**BARX2 Homeobox protein BarH-like 2 in Homo sapiens [Q9UMQ3]**

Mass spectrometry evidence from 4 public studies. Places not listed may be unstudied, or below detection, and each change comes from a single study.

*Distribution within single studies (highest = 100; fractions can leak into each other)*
HCC1187 cells 100, HCC70 cells 24, HCC1937 cells 22, BT-549 cells 21, down to HCC1954 cells 10
HCC1599 cells 100, HCC2157 cells 62, HCC1937 cells 59, MDA-MB-468 cells 57, down to MDA-MB-453 cells 23

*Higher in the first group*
LPS and flagellin (3 h) vs untreated, in preterm infant-derived intestinal epithelial organoid monolayers: 2.2x (n=30)
palbociclib (24 h) vs DMSO, in human MM.1S multiple myeloma cells: 1.3x (n=2)